# Metallo-beta-lactamase domain-containing protein (PA0832) in Pseudomonas aeruginosa [Q9I5A8]

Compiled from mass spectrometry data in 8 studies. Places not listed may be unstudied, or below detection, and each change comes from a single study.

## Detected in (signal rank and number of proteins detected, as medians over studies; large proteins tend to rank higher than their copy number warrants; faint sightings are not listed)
• cultured cells  rank 1200 of 3100 (8 studies, middle half 940 to 1400)
• cultured cells (Pseudomonas aeruginosa with Pseudomonas phage phiKZ)  rank 1700 of 3300 (1 study)
• intracellular in epithelial cells (Pseudomonas aeruginosa with Homo sapiens)  rank 2200 of 4200 (1 study)

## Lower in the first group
• carbenicillin (4 h) vs untreated 4 h control [Pseudomonas aeruginosa clinical isolate LESB58 grown in cation-adjusted Mueller-Hinton broth]: 1.8x (n=4)
• piperacillin (4 h) vs untreated 4 h control [Pseudomonas aeruginosa clinical isolate LESB58 grown in cation-adjusted Mueller-Hinton broth]: 1.7x (n=4)